**Galactosylglycerol**

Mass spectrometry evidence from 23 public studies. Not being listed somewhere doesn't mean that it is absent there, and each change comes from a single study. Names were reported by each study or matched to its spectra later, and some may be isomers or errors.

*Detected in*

  cultured cells (Bacillus subtilis): 1 study
  MDCK cells (Canis lupus familiaris): 1 study
  edible part (Capsicum annuum): 1 study
  larva (Danio rerio): 1 study
  edible part (Daucus carota): 1 study
  edible part (Glycine max): 1 study
  fibroblasts (Homo sapiens): 1 study
  urine (Homo sapiens): 1 study
  blood plasma (Homo sapiens): 1 study
  shoot (Hordeum vulgare): 1 study
  embryo (Hordeum vulgare): 1 study
  edible part (Lactuca sativa): 1 study
  seed (Lens culinaris): 1 study
  edible part (Malus domestica): 1 study
  blood plasma (Mus musculus): 1 study
  feces (Mus musculus): 1 study
  skeletal muscle (Mus musculus): 1 study
  soft tissue sarcoma (Mus musculus): 1 study
  cecum (Mus musculus with Escherichia coli): 1 study
  cecum (Mus musculus): 1 study
  liver (Mus musculus): 1 study
  cecal contents (Mus musculus): 1 study
  colon mucosa (Mus musculus): 1 study
  edible part (Musa acuminata): 1 study
  edible part (Ocimum basilicum): 1 study
  leaf (Panicum maximum): 1 study
  edible part (Prunus persica): 1 study
  edible part (Pyrus communis): 1 study
  edible part (Solanum lycopersicum): 1 study
  edible part (Spinacia oleracea): 1 study
  seed (Vigna unguiculata): 1 study
  wine (Vitis vinifera): 1 study
  edible part (Zea mays): 1 study
  feces (microbial community with Homo sapiens): 1 study

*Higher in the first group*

  amoxicillin vs vehicle [luminal contents of the cecum of C57BL/6 mice]: 38-fold (n=6)
  amoxicillin vs vehicle [luminal contents of the colon of C57BL/6 mice]: 42-fold (n=5)
  0.15 mM MnCl2 vs untreated [Bacillus subtilis CU1065 cells grown in LB]: 2-fold (n=3)
  0.15 mM MnCl2 for 60 min vs untreated, yqgC sodA deletion [Bacillus subtilis CU1065 cells grown in LB]: 2.2-fold (n=3)
  amoxicillin vs vehicle [luminal contents of the distal small intestine of C57BL/6 mice]: 11-fold (n=6)
  soaked 5 h vs control (unsoaked) seeds [seeds of cowpea (Vigna unguiculata)]: 1.8-fold (n=3)
  germinated 24 h (30 °C, 6 h light, 110% water) vs soaked 5 h [seeds of cowpea (Vigna unguiculata)]: 5.5-fold (n=3)
  35 °C vs 25 °C germination, both dark and 80% water [seeds of cowpea (Vigna unguiculata)]: 3.7-fold (n=3)
  nitrogen deficiency vs nitrogen sufficient, both well watered [shoots of Arabidopsis thaliana accession Cvi-0]: 1.7-fold (n=7)

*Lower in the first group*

  restraint stress (collected 45 min later) vs naive [caecal contents of adult male colonized germ-free C57BL/6J mice]: 2.4-fold (n=7)

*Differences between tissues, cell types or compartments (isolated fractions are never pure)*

  cerebellum vs cerebral cortex, both 16 weeks old [Mus musculus]: 2.5-fold higher (n=16)